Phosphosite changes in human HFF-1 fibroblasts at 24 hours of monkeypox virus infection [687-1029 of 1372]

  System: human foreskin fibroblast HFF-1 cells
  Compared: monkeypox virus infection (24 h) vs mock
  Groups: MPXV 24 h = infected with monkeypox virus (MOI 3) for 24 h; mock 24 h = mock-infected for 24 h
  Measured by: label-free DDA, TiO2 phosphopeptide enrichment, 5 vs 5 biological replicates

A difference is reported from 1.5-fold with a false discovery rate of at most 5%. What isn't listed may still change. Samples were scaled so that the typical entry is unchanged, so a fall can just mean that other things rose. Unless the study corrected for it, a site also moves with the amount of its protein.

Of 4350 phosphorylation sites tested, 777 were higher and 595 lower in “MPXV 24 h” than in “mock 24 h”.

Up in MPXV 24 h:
Gene,Residue,Protein id,Description,Factor,Same direction in
YBX3,S34,P16989,Y-box-binding protein 3,2.5×,5/5
NES,S358,P48681,Nestin,2.5×,5/5
PARVA,S4,Q9NVD7,Alpha-parvin,2.5×,5/5
DENND2B,S515,P78524,DENN domain-containing protein 2B,2.5×,4/4
MRC2,S1458,Q9UBG0,C-type mannose receptor 2,2.5×,5/5
HTATSF1,S597 and/or S600,O43719,17S U2 SnRNP complex component HTATSF1,2.5×,5/5
SRRM2,S1014,Q9UQ35,Serine/arginine repetitive matrix protein 2,2.5×,4/4
SSH1,S515 and/or S521,Q8WYL5,Protein phosphatase Slingshot homolog 1,2.5×,3/3
ATF2,T71,P15336,Cyclic AMP-dependent transcription factor ATF-2,2.5×,5/5
ATF2,T69,P15336,Cyclic AMP-dependent transcription factor ATF-2,2.5×,5/5
SMTN,S251,P53814,Smoothelin,2.5×,5/5
KRR1,S3,Q13601,KRR1 small subunit processome component homolog,2.5×,5/5
MAP1S,S762,Q66K74,Microtubule-associated protein 1S,2.4×,3/3
PRKD2,S197,Q9BZL6,Serine/threonine-protein kinase D2,2.4×,3/3
LIMCH1,S377,Q9UPQ0,LIM and calponin homology domains-containing protein 1,2.4×,5/5
NASP,S451,P49321,Nuclear autoantigenic sperm protein,2.4×,5/5
CAMK2D,T337,Q13557,Calcium/calmodulin-dependent protein kinase type II subunit delta,2.4×,5/5
SLC20A1,S265 and/or S269,Q8WUM9,Sodium-dependent phosphate transporter 1,2.4×,5/5
SLC16A3,T460,O15427,Monocarboxylate transporter 4,2.4×,5/5
CD274,S283,Q9NZQ7,Programmed cell death 1 ligand 1,2.4×,4/4
SLC4A4,T254,Q9Y6R1,Electrogenic sodium bicarbonate cotransporter 1,2.4×,5/5
RPS6KA4,S347,O75676,Ribosomal protein S6 kinase alpha-4,2.4×,5/5
RPS6KA4,S343,O75676,Ribosomal protein S6 kinase alpha-4,2.4×,5/5
LIMA1,S369,Q9UHB6,LIM domain and actin-binding protein 1,2.4×,5/5
AAK1,S846,Q2M2I8,AP2-associated protein kinase 1,2.4×,4/4
KANK2,S540,Q63ZY3,KN motif and ankyrin repeat domain-containing protein 2,2.4×,5/5
PEAK1,S389,Q9H792,Inactive tyrosine-protein kinase PEAK1,2.4×,5/5
BORCS5,S75,Q969J3,BLOC-1-related complex subunit 5,2.4×,5/5
PIKFYVE,S1549,Q9Y2I7,1-phosphatidylinositol 3-phosphate 5-kinase,2.4×,4/4
NUP214,S433,P35658,Nuclear pore complex protein Nup214,2.3×,5/5
HDGFL3,S178,Q9Y3E1,Hepatoma-derived growth factor-related protein 3,2.3×,5/5
ZDHHC5,S684,Q9C0B5,Palmitoyltransferase ZDHHC5,2.3×,3/3
AHNAK,S5763,Q09666,Neuroblast differentiation-associated protein AHNAK,2.3×,4/4
CTTNBP2NL,S568,Q9P2B4,CTTNBP2 N-terminal-like protein,2.3×,5/5
SCAMP3,S32,O14828,Secretory carrier-associated membrane protein 3,2.3×,5/5
DAB2IP,S995,Q5VWQ8,Disabled homolog 2-interacting protein,2.3×,5/5
DAB2IP,S992,Q5VWQ8,Disabled homolog 2-interacting protein,2.3×,5/5
TMCO3,S85,Q6UWJ1,Transmembrane and coiled-coil domain-containing protein 3,2.3×,4/4
CAP2,S309,P40123,Adenylyl cyclase-associated protein 2,2.3×,5/5
ADAM9,S758 and/or T761,Q13443,Disintegrin and metalloproteinase domain-containing protein 9,2.3×,5/5
ZYX,S344,Q15942,Zyxin,2.3×,5/5
CRYBG3,S457,Q68DQ2,Very large A-kinase anchor protein,2.3×,5/5
SLC38A1,S52,Q9H2H9,Sodium-coupled neutral amino acid symporter 1,2.3×,5/5
HNRNPH3,S298,P31942,Heterogeneous nuclear ribonucleoprotein H3,2.3×,3/3
SEPTIN7,S334,Q16181,Septin-7,2.3×,3/3
OSBPL11,S174,Q9BXB4,Oxysterol-binding protein-related protein 11,2.3×,5/5
NUP214,S657,P35658,Nuclear pore complex protein Nup214,2.3×,2/2
ASAP1,S843,Q9ULH1,"Arf-GAP with SH3 domain, ANK repeat and PH domain-containing protein 1",2.3×,5/5
PDS5B,S1176,Q9NTI5,Sister chromatid cohesion protein PDS5 homolog B,2.3×,4/4
TTC28,S2104 and/or S2108,Q96AY4,Tetratricopeptide repeat protein 28,2.3×,4/4
SIMC1,S650,Q8NDZ2,SUMO-interacting motif-containing protein 1,2.3×,5/5
VIM,T436,P08670,Vimentin,2.3×,3/3
ACIN1,S243,Q9UKV3,Apoptotic chromatin condensation inducer in the nucleus,2.3×,5/5
SLC38A1,S56,Q9H2H9,Sodium-coupled neutral amino acid symporter 1,2.3×,5/5
DENND1A,S523,Q8TEH3,DENN domain-containing protein 1A,2.3×,5/5
DENND1A,S520,Q8TEH3,DENN domain-containing protein 1A,2.3×,5/5
BAZ1A,S1417,Q9NRL2,Bromodomain adjacent to zinc finger domain protein 1A,2.3×,5/5
ATXN2L,S559,Q8WWM7,Ataxin-2-like protein,2.3×,2/2
DCP1A,S522,Q9NPI6,mRNA-decapping enzyme 1A,2.3×,4/4
MEPCE,S60,Q7L2J0,7SK snRNA methylphosphate capping enzyme,2.3×,4/4
MEPCE,S69,Q7L2J0,7SK snRNA methylphosphate capping enzyme,2.3×,4/4
TBC1D5,S539,Q92609,TBC1 domain family member 5,2.3×,5/5
LSM14A,S178,Q8ND56,Protein LSM14 homolog A,2.2×,5/5
CSRP1,S192,P21291,Cysteine and glycine-rich protein 1,2.2×,5/5
BABAM1,T10,Q9NWV8,BRISC and BRCA1-A complex member 1,2.2×,4/4
ZC3H18,S532,Q86VM9,Zinc finger CCCH domain-containing protein 18,2.2×,5/5
PDCD4,S76,Q53EL6,Programmed cell death protein 4,2.2×,5/5
CCDC9,S202,Q9Y3X0,Coiled-coil domain-containing protein 9,2.2×,5/5
FBXO38,S740,Q6PIJ6,F-box only protein 38,2.2×,5/5
PPP1R18,S224,Q6NYC8,Phostensin,2.2×,5/5
NIBAN2,S692,Q96TA1,Protein Niban 2,2.2×,5/5
NUFIP2,S629,Q7Z417,FMR1-interacting protein NUFIP2,2.2×,5/5
TGFB1I1,S141,O43294,Transforming growth factor beta-1-induced transcript 1 protein,2.2×,5/5
YAP1,S127,P46937,Transcriptional coactivator YAP1,2.2×,5/5
FOSL2,S230,P15408,Fos-related antigen 2,2.2×,4/4
NUDC,T145,Q9Y266,Nuclear migration protein nudC,2.2×,5/5
MTMR9,S548,Q96QG7,Myotubularin-related protein 9,2.2×,5/5
STK10,T952,O94804,Serine/threonine-protein kinase 10,2.2×,3/3
ATG16L1,S287,Q676U5,Autophagy-related protein 16-1,2.2×,5/5
TFPI2,S168,P48307,Tissue factor pathway inhibitor 2,2.2×,5/5
SP100,S231,P23497,Nuclear autoantigen Sp-100,2.2×,5/5
PHF2,S905,O75151,Lysine-specific demethylase PHF2,2.2×,5/5
ARHGEF2,S696,Q92974,Rho guanine nucleotide exchange factor 2,2.2×,5/5
PDS5B,S1182,Q9NTI5,Sister chromatid cohesion protein PDS5 homolog B,2.1×,5/5
ARHGEF12,S1288,Q9NZN5,Rho guanine nucleotide exchange factor 12,2.1×,5/5
C2orf49,S189,Q9BVC5,Ashwin,2.1×,5/5
ACIN1,S208,Q9UKV3,Apoptotic chromatin condensation inducer in the nucleus,2.1×,4/4
EIF4EBP2,T70,Q13542,Eukaryotic translation initiation factor 4E-binding protein 2,2.1×,5/5
NMD3,T470,Q96D46,60S ribosomal export protein NMD3,2.1×,5/5
SLC16A1,S498,P53985,Monocarboxylate transporter 1,2.1×,5/5
ARFGAP2,S368,Q8N6H7,ADP-ribosylation factor GTPase-activating protein 2,2.1×,5/5
SH3PXD2A,S1016,Q5TCZ1,SH3 and PX domain-containing protein 2A,2.1×,5/5
SRRM1,S626 and/or S628,Q8IYB3,Serine/arginine repetitive matrix protein 1,2.1×,5/5
DOCK5,T1794,Q9H7D0,Dedicator of cytokinesis protein 5,2.1×,5/5
STIM2,S523,Q9P246,Stromal interaction molecule 2,2.1×,5/5
MVP,S873,Q14764,Major vault protein,2.1×,5/5
TGFB1I1,S137,O43294,Transforming growth factor beta-1-induced transcript 1 protein,2.1×,5/5
ZC3H18,S534,Q86VM9,Zinc finger CCCH domain-containing protein 18,2.1×,5/5
PUM2,T175,Q8TB72,Pumilio homolog 2,2.1×,5/5
BABAM1,S7,Q9NWV8,BRISC and BRCA1-A complex member 1,2.1×,4/4
ADD1,S358,P35611,Alpha-adducin,2.1×,5/5
TSC22D4,S279,Q9Y3Q8,TSC22 domain family protein 4,2.1×,5/5
CDR2L,S308,Q86X02,Cerebellar degeneration-related protein 2-like,2.1×,5/5
NAA10,S213 and/or S216,P41227,N-alpha-acetyltransferase 10,2.1×,5/5
YAP1,S61,P46937,Transcriptional coactivator YAP1,2.1×,5/5
RIPK2,S363,O43353,Receptor-interacting serine/threonine-protein kinase 2,2.1×,4/4
CAST,S243,P20810,Calpastatin,2.1×,5/5
FLNC,S2233,Q14315,Filamin-C,2.1×,5/5
VIM,S430,P08670,Vimentin,2×,5/5
RRBP1,S615,Q9P2E9,Ribosome-binding protein 1,2×,5/5
TOP2B,S1550,Q02880,DNA topoisomerase 2-beta,2×,5/5
SLC4A4,S257,Q9Y6R1,Electrogenic sodium bicarbonate cotransporter 1,2×,5/5
NAA10,S205,P41227,N-alpha-acetyltransferase 10,2×,5/5
PRRC2B,S1132,Q5JSZ5,Protein PRRC2B,2×,4/4
AKT1S1,T246,Q96B36,Proline-rich AKT1 substrate 1,2×,5/5
C2CD2L,T672,O14523,Phospholipid transfer protein C2CD2L,2×,5/5
OGFR,S349,Q9NZT2,Opioid growth factor receptor,2×,4/4
PRKD1,S237,Q15139,Serine/threonine-protein kinase D1,2×,5/5
TNKS1BP1,S429,Q9C0C2,182 kDa tankyrase-1-binding protein,2×,5/5
SIPA1L1,S1270,O43166,Signal-induced proliferation-associated 1-like protein 1,2×,5/5
ACLY,S455,P53396,ATP-citrate synthase,2×,5/5
PPP1R13B,S514 and/or S515,Q96KQ4,Apoptosis-stimulating of p53 protein 1,2×,3/3
DNAJC2,S49,Q99543,DnaJ homolog subfamily C member 2,2×,5/5
LMO7,S991,Q8WWI1,LIM domain only protein 7,2×,5/5
PDLIM5,S313,Q96HC4,PDZ and LIM domain protein 5,2×,5/5
MRC2,S1456,Q9UBG0,C-type mannose receptor 2,2×,4/4
JUNB,S251,P17275,Transcription factor JunB,2×,5/5
SQSTM1,S276,Q13501,Sequestosome-1,2×,3/3
PHF2,S899,O75151,Lysine-specific demethylase PHF2,2×,5/5
YAP1,S138,P46937,Transcriptional coactivator YAP1,2×,5/5
TOP2A,S1106,P11388,DNA topoisomerase 2-alpha,2×,5/5
PARN,S557,O95453,Poly(A)-specific ribonuclease PARN,2×,5/5
PALM2AKAP2,S979,Q9Y2D5,PALM2-AKAP2 fusion protein,2×,5/5
PSMD2,S361,Q13200,26S proteasome non-ATPase regulatory subunit 2,2×,4/4
FCHO2,S387,Q0JRZ9,F-BAR domain only protein 2,2×,4/4
ESS2,S391 and/or S395,Q96DF8,Splicing factor ESS-2 homolog,2×,5/5
MAP3K3,S340,Q99759,Mitogen-activated protein kinase kinase kinase 3,2×,4/4
MTDH,S298,Q86UE4,Protein LYRIC,1.9×,5/5
TBC1D16,T99,Q8TBP0,TBC1 domain family member 16,1.9×,4/4
TMSB10,S41,P63313,Thymosin beta-10,1.9×,4/4
BABAM1,S29,Q9NWV8,BRISC and BRCA1-A complex member 1,1.9×,5/5
NCBP1,S22,Q09161,Nuclear cap-binding protein subunit 1,1.9×,3/3
UTP20,S2601,O75691,Small subunit processome component 20 homolog,1.9×,5/5
NES,S475,P48681,Nestin,1.9×,2/2
ALG3,S13,Q92685,"Dol-P-Man:Man(5)GlcNAc(2)-PP-Dol alpha-1,3-mannosyltransferase",1.9×,5/5
FXR1,S409,P51114,RNA-binding protein FXR1,1.9×,5/5
MAP1B,S1389,P46821,Microtubule-associated protein 1B,1.9×,5/5
AKAP12,S554,Q02952,A-kinase anchor protein 12,1.9×,5/5
DOCK5,S1781,Q9H7D0,Dedicator of cytokinesis protein 5,1.9×,3/3
WASHC2A/WASHC2C,T287,Q641Q2,WASH complex subunit 2A,1.9×,5/5
USP34,S3358 and/or S3359,Q70CQ2,Ubiquitin carboxyl-terminal hydrolase 34,1.9×,5/5
TOMM34,S186,Q15785,Mitochondrial import receptor subunit TOM34,1.9×,5/5
GPS1,T479,Q13098,COP9 signalosome complex subunit 1,1.9×,5/5
XPO4,S521,Q9C0E2,Exportin-4,1.9×,5/5
HDGFL2,S664,Q7Z4V5,Hepatoma-derived growth factor-related protein 2,1.9×,5/5
HDGFL2,S634,Q7Z4V5,Hepatoma-derived growth factor-related protein 2,1.9×,5/5
PPFIBP1,S579,Q86W92,Liprin-beta-1,1.9×,4/4
WASHC2A/WASHC2C,S288,Q641Q2,WASH complex subunit 2A,1.9×,3/3
TFG,S197,Q92734,Protein TFG,1.9×,5/5
PNN,S381,Q9H307,Pinin,1.9×,5/5
SRRM2,S854,Q9UQ35,Serine/arginine repetitive matrix protein 2,1.9×,5/5
SERBP1,S234,Q8NC51,SERPINE1 mRNA-binding protein 1,1.9×,5/5
CENPU,S108,Q71F23,Centromere protein U,1.9×,2/2
PRKD2,S200,Q9BZL6,Serine/threonine-protein kinase D2,1.9×,2/2
NUP98,S612,P52948,Nuclear pore complex protein Nup98-Nup96,1.9×,4/4
CTTNBP2NL,S563,Q9P2B4,CTTNBP2 N-terminal-like protein,1.9×,4/4
ZC3HC1,S410,Q86WB0,Zinc finger C3HC-type protein 1,1.9×,4/4
SNRNP70,S410,P08621,U1 small nuclear ribonucleoprotein 70 kDa,1.9×,4/4
PVR,S407,P15151,Poliovirus receptor,1.9×,3/3
SUN2,S12,Q9UH99,SUN domain-containing protein 2,1.9×,5/5
EHBP1,S1058,Q8NDI1,EH domain-binding protein 1,1.9×,5/5
SRSF4/SRSF5/SRSF6,S113,Q08170,Serine/arginine-rich splicing factor 4,1.9×,3/3

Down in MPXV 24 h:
Gene,Site,Accession,Description,Factor,Same direction in
NCKAP5L,S498,Q9HCH0,Nck-associated protein 5-like,2.3×,2/2
MARCKS,S170,P29966,Myristoylated alanine-rich C-kinase substrate,2.3×,4/4
SH3KBP1,S230,Q96B97,SH3 domain-containing kinase-binding protein 1,2.3×,5/5
MCM3,S672,P25205,DNA replication licensing factor MCM3,2.3×,5/5
TIMELESS,S1173,Q9UNS1,Protein timeless homolog,2.3×,4/4
NFATC4,S213 and/or S217,Q14934,"Nuclear factor of activated T-cells, cytoplasmic 4",2.3×,2/2
LMNA,S395,P02545,Prelamin-A/C,2.3×,5/5
HDAC5,S498,Q9UQL6,Histone deacetylase 5,2.3×,3/3
SON,S1950 and/or S1952,P18583,Protein SON,2.3×,5/5
TJP2,T445,Q9UDY2,Tight junction protein 2,2.3×,4/4
BAP1,T517,Q92560,Ubiquitin carboxyl-terminal hydrolase BAP1,2.3×,3/3
ARHGEF2,S174,Q92974,Rho guanine nucleotide exchange factor 2,2.3×,4/4
BCL7C,T118,Q8WUZ0,B-cell CLL/lymphoma 7 protein family member C,2.3×,5/5
CAV1,S37,Q03135,Caveolin-1,2.3×,5/5
EPN2,S173,O95208,Epsin-2,2.3×,2/2
FLNA,S1084,P21333,Filamin-A,2.3×,5/5
CAP1,S310,Q01518,Adenylyl cyclase-associated protein 1,2.3×,5/5
UNK,S385,Q9C0B0,RING finger protein unkempt homolog,2.2×,4/5
TUBA1B/TUBA3E/TUBA1A/…,S48,P68363,Tubulin alpha-1B chain,2.2×,5/5
MAP1B,S1252,P46821,Microtubule-associated protein 1B,2.2×,3/3
BOD1L1,S2973,Q8NFC6,Biorientation of chromosomes in cell division protein 1-like 1,2.2×,5/5
RACGAP1,S203,Q9H0H5,Rac GTPase-activating protein 1,2.2×,5/5
DVL3,S125,Q92997,Segment polarity protein dishevelled homolog DVL-3,2.2×,5/5
SRRM2,S508 and/or S510,Q9UQ35,Serine/arginine repetitive matrix protein 2,2.2×,4/4
RAB12,S223,Q6IQ22,Ras-related protein Rab-12,2.2×,2/2
RAB12,S220,Q6IQ22,Ras-related protein Rab-12,2.2×,2/2
PAK2,S152,Q13177,Serine/threonine-protein kinase PAK 2,2.2×,5/5
CSNK1D,S331,P48730,Casein kinase I isoform delta,2.2×,5/5
ZRANB2,S181,O95218,Zinc finger Ran-binding domain-containing protein 2,2.2×,3/3
SRRM2,S1497 and/or S1499,Q9UQ35,Serine/arginine repetitive matrix protein 2,2.2×,5/5
H1-10,S31,Q92522,Histone H1.10,2.2×,5/5
GTF3C2,S167,Q8WUA4,General transcription factor 3C polypeptide 2,2.2×,5/5
SF3B2,S309,Q13435,Splicing factor 3B subunit 2,2.2×,4/4
CTNND1,S269,O60716,Catenin delta-1,2.2×,4/4
AHNAK2,T298,Q8IVF2,Protein AHNAK2,2.2×,5/5
MCM3,T674,P25205,DNA replication licensing factor MCM3,2.2×,5/5
DOCK5,S1766,Q9H7D0,Dedicator of cytokinesis protein 5,2.2×,5/5
LMNA,T19,P02545,Prelamin-A/C,2.2×,5/5
ZRANB2,S120,O95218,Zinc finger Ran-binding domain-containing protein 2,2.2×,5/5
ZBTB7A,S526,O95365,Zinc finger and BTB domain-containing protein 7A,2.2×,2/2
NSMCE3,S64,Q96MG7,Non-structural maintenance of chromosomes element 3 homolog,2.2×,5/5
IGFBP5,T123,P24593,Insulin-like growth factor-binding protein 5,2.2×,3/3
METTL3,S50,Q86U44,N(6)-adenosine-methyltransferase catalytic subunit METTL3,2.2×,5/5
PKP4,S273,Q99569,Plakophilin-4,2.2×,4/4
SCRIB,S1139,Q14160-2,Protein scribble homolog,2.1×,5/5
MTFR1L,S103,Q9H019,Mitochondrial fission regulator 1-like,2.1×,5/5
TNKS1BP1,S353,Q9C0C2,182 kDa tankyrase-1-binding protein,2.1×,5/5
SEC16A,S569,O15027,Protein transport protein Sec16A,2.1×,2/2
PAG1,S295 and/or S298,Q9NWQ8,Phosphoprotein associated with glycosphingolipid-enriched microdomains 1,2.1×,5/5
AHNAK,S5854,Q09666,Neuroblast differentiation-associated protein AHNAK,2.1×,5/5
MTRES1,S106,Q9P0P8,Mitochondrial transcription rescue factor 1,2.1×,5/5
MTRES1,S116,Q9P0P8,Mitochondrial transcription rescue factor 1,2.1×,5/5
ZC3H4,S904,Q9UPT8,Zinc finger CCCH domain-containing protein 4,2.1×,2/2
WASHC2A/WASHC2C,T331,Q641Q2,WASH complex subunit 2A,2.1×,5/5
AHNAK,S5857,Q09666,Neuroblast differentiation-associated protein AHNAK,2.1×,5/5
RABL6,S596 and/or T599,Q3YEC7,Rab-like protein 6,2.1×,4/4
BRD4,S1083,O60885,Bromodomain-containing protein 4,2.1×,4/4
TNKS1BP1,S893,Q9C0C2,182 kDa tankyrase-1-binding protein,2.1×,5/5
IRS1,S3,P35568,Insulin receptor substrate 1,2.1×,2/2
CTNND1,S268,O60716,Catenin delta-1,2.1×,5/5
FANCD2,S1412,Q9BXW9,Fanconi anemia group D2 protein,2.1×,3/3
FAM171A1,S855,Q5VUB5,Protein FAM171A1,2.1×,5/5
DLC1,S526,Q96QB1,Rho GTPase-activating protein 7,2.1×,4/4
ARNT,S77,P27540,Aryl hydrocarbon receptor nuclear translocator,2.1×,3/3
APBA1,S246,Q02410,Amyloid-beta A4 precursor protein-binding family A member 1,2.1×,2/2
PHF21A,S447,Q96BD5,PHD finger protein 21A,2.1×,2/2
PHF21A,S455,Q96BD5,PHD finger protein 21A,2.1×,2/2
LARP1,T785 and/or T788,Q6PKG0,La-related protein 1,2.1×,5/5
MCM3,S668,P25205,DNA replication licensing factor MCM3,2.1×,5/5
AKT1S1,S202,Q96B36,Proline-rich AKT1 substrate 1,2.1×,5/5
NUCKS1,S181,Q9H1E3,Nuclear ubiquitous casein and cyclin-dependent kinase substrate 1,2.1×,5/5
TNKS1BP1,S983,Q9C0C2,182 kDa tankyrase-1-binding protein,2.1×,3/3
NUCKS1,T179,Q9H1E3,Nuclear ubiquitous casein and cyclin-dependent kinase substrate 1,2.1×,5/5
AHNAK,S5731,Q09666,Neuroblast differentiation-associated protein AHNAK,2×,5/5
TNS1,T1277,Q9HBL0,Tensin-1,2×,3/3
RIPOR2,S21,Q9Y4F9,Rho family-interacting cell polarization regulator 2,2×,5/5
RRBP1,S1276,Q9P2E9,Ribosome-binding protein 1,2×,4/4
VIM,S7,P08670,Vimentin,2×,2/2
TRA2B/TRA2A,S264 and/or S266,P62995,Transformer-2 protein homolog beta,2×,5/5
DSTN,S3,P60981,Destrin,2×,5/5
PLEKHM2,S559,Q8IWE5,Pleckstrin homology domain-containing family M member 2,2×,2/2
PPFIA1,S242,Q13136,Liprin-alpha-1,2×,5/5
TNS1,S1485,Q9HBL0,Tensin-1,2×,5/5
RSL1D1,S427,O76021,Ribosomal L1 domain-containing protein 1,2×,5/5
GJA1,S328,P17302,Gap junction alpha-1 protein,2×,3/3
SRRM2,S424,Q9UQ35,Serine/arginine repetitive matrix protein 2,2×,5/5
GAK,S829,O14976,Cyclin-G-associated kinase,2×,5/5
GAK,S826,O14976,Cyclin-G-associated kinase,2×,5/5
MED1,S1207,Q15648,Mediator of RNA polymerase II transcription subunit 1,2×,5/5
STARD3NL,S21,O95772,STARD3 N-terminal-like protein,2×,2/2
STARD3NL,S15,O95772,STARD3 N-terminal-like protein,2×,2/2
STARD3NL,S18,O95772,STARD3 N-terminal-like protein,2×,2/2
IRF2BP2,S460,Q7Z5L9,Interferon regulatory factor 2-binding protein 2,2×,5/5
ANKLE2,S919,Q86XL3,Ankyrin repeat and LEM domain-containing protein 2,2×,2/2
ANKLE2,S914,Q86XL3,Ankyrin repeat and LEM domain-containing protein 2,2×,2/2
CTNNB1,S191,P35222,Catenin beta-1,2×,5/5
PTPN14,S461,Q15678,Tyrosine-protein phosphatase non-receptor type 14,2×,4/4
FMN2,S428 and/or S440,Q9NZ56,Formin-2,2×,4/4
CDK11B/CDK11A,T751,P21127,Cyclin-dependent kinase 11B,2×,4/5
CDK11B/CDK11A,S752,P21127,Cyclin-dependent kinase 11B,2×,4/5
MAP4,S928,P27816,Microtubule-associated protein 4,2×,4/4
CEBPZ,S629,Q03701,CCAAT/enhancer-binding protein zeta,2×,4/4
NCOR2,S2258,Q9Y618,Nuclear receptor corepressor 2,2×,5/5
ZMYND8,S486,Q9ULU4,MYND-type zinc finger-containing chromatin reader ZMYND8,2×,4/4
FOXK1,S472,P85037,Forkhead box protein K1,2×,4/4
CFL2,S3,Q9Y281,Cofilin-2,2×,3/3
CASC3,S125,O15234,Protein CASC3,1.9×,5/5
ZNF185,S519,O15231,Zinc finger protein 185,1.9×,2/2
TRIM56,S475,Q9BRZ2,E3 ubiquitin-protein ligase TRIM56,1.9×,4/4
TRIM56,S471,Q9BRZ2,E3 ubiquitin-protein ligase TRIM56,1.9×,4/4
LAYN,S299,Q6UX15,Layilin,1.9×,5/5
IRF2BPL,S215,Q9H1B7,Probable E3 ubiquitin-protein ligase IRF2BPL,1.9×,3/3
GBF1,S1319,Q92538,Golgi-specific brefeldin A-resistance guanine nucleotide exchange factor 1,1.9×,5/5
SUN2,T107,Q9UH99,SUN domain-containing protein 2,1.9×,4/4
TFE3,S556 and/or S560,P19532,Transcription factor E3,1.9×,5/5
PABIR2,S115 and/or S119,Q7Z309,PABIR family member 2,1.9×,5/5
STK11IP,S387,Q8N1F8,Serine/threonine-protein kinase 11-interacting protein,1.9×,5/5
KMT2A,S161,Q03164,Histone-lysine N-methyltransferase 2A,1.9×,4/4
GSE1,S826 and/or S828,Q14687,Genetic suppressor element 1,1.9×,5/5
ZBTB7A,S337,O95365,Zinc finger and BTB domain-containing protein 7A,1.9×,5/5
SRRM2,S914,Q9UQ35,Serine/arginine repetitive matrix protein 2,1.9×,4/5
ERC1,S17,Q8IUD2,ELKS/Rab6-interacting/CAST family member 1,1.9×,4/4
FOXK1,S468,P85037,Forkhead box protein K1,1.9×,2/2
GYS1,S641,P13807,"Glycogen [starch] synthase, muscle",1.9×,5/5
SPEG,S506,Q15772,Striated muscle preferentially expressed protein kinase,1.9×,2/2
EVA1B,T148,Q9NVM1,Protein eva-1 homolog B,1.9×,3/3
EVA1B,T158,Q9NVM1,Protein eva-1 homolog B,1.9×,3/3
ATP13A1,S899,Q9HD20,Endoplasmic reticulum transmembrane helix translocase,1.9×,5/5
ZYX,S308,Q15942,Zyxin,1.9×,4/4
NPR2,S526,P20594,Atrial natriuretic peptide receptor 2,1.9×,3/3
RGPD1/RGPD2/RANBP2/…,S1002,P0DJD0,RANBP2-like and GRIP domain-containing protein 1,1.9×,2/2
IRF2BP2,S175,Q7Z5L9,Interferon regulatory factor 2-binding protein 2,1.9×,5/5
MAP1B,S1376,P46821,Microtubule-associated protein 1B,1.9×,4/4
MAP1A,S1818,P78559,Microtubule-associated protein 1A,1.9×,4/4
LMOD1,S520,P29536,Leiomodin-1,1.9×,5/5
SF3B2,S307,Q13435,Splicing factor 3B subunit 2,1.9×,4/4
TGFB1I1,S192,O43294,Transforming growth factor beta-1-induced transcript 1 protein,1.9×,5/5
ARHGEF17,S735,Q96PE2,Rho guanine nucleotide exchange factor 17,1.9×,2/2
PXN,S302,P49023,Paxillin,1.9×,2/2
DENND4C,S1337,Q5VZ89,DENN domain-containing protein 4C,1.9×,3/3
PALLD,T751,Q8WX93,Palladin,1.9×,3/3
SON,S2013,P18583,Protein SON,1.9×,4/4
TRIM32,S335 and/or S339,Q13049,E3 ubiquitin-protein ligase TRIM32,1.9×,3/3
CSNK1D,S328,P48730,Casein kinase I isoform delta,1.9×,5/5
MACF1,S2433,Q9UPN3-4,"Microtubule-actin cross-linking factor 1, isoforms 1/2/3/4/5",1.9×,5/5
SEPTIN2,S218,Q15019,Septin-2,1.9×,5/5
SSBP3,S347,Q9BWW4,Single-stranded DNA-binding protein 3,1.9×,5/5
ITGA5,S127,P08648,Integrin alpha-5,1.9×,5/5
MYLK,S1438,Q15746,"Myosin light chain kinase, smooth muscle",1.9×,4/4
CHAF1B,T433,Q13112,Chromatin assembly factor 1 subunit B,1.8×,3/3
RIF1,S2196,Q5UIP0,Telomere-associated protein RIF1,1.8×,3/3
EEF1D,S133,P29692,Elongation factor 1-delta,1.8×,5/5
MED9,S46,Q9NWA0,Mediator of RNA polymerase II transcription subunit 9,1.8×,2/2
MED9,S53,Q9NWA0,Mediator of RNA polymerase II transcription subunit 9,1.8×,2/2
NOL8,S378 and/or T381,Q76FK4,Nucleolar protein 8,1.8×,5/5
STMN1,S16,P16949,Stathmin,1.8×,5/5
CLIP1,S200,P30622,CAP-Gly domain-containing linker protein 1,1.8×,5/5
AHNAK,S5752,Q09666,Neuroblast differentiation-associated protein AHNAK,1.8×,5/5
IRS2,S391,Q9Y4H2,Insulin receptor substrate 2,1.8×,5/5
IRS2,S388,Q9Y4H2,Insulin receptor substrate 2,1.8×,5/5
CCDC61,S334 and/or S336,Q9Y6R9,Centrosomal protein CCDC61,1.8×,5/5
MED1,T1215,Q15648,Mediator of RNA polymerase II transcription subunit 1,1.8×,4/4
GNL1,T50,P36915,Guanine nucleotide-binding protein-like 1,1.8×,5/5
ENSA/ARPP19,S67,O43768,Alpha-endosulfine,1.8×,5/5
RERE,S679,Q9P2R6,Arginine-glutamic acid dipeptide repeats protein,1.8×,4/4
RERE,S675,Q9P2R6,Arginine-glutamic acid dipeptide repeats protein,1.8×,4/4
SGIP1,T180 and/or T182,Q9BQI5,SH3-containing GRB2-like protein 3-interacting protein 1,1.8×,5/5
CDK13,S325,Q14004,Cyclin-dependent kinase 13,1.8×,4/4
NPR2,S523,P20594,Atrial natriuretic peptide receptor 2,1.8×,3/3
DOCK1,S1743,Q14185,Dedicator of cytokinesis protein 1,1.8×,3/3
ARHGEF11,S251,O15085,Rho guanine nucleotide exchange factor 11,1.8×,4/4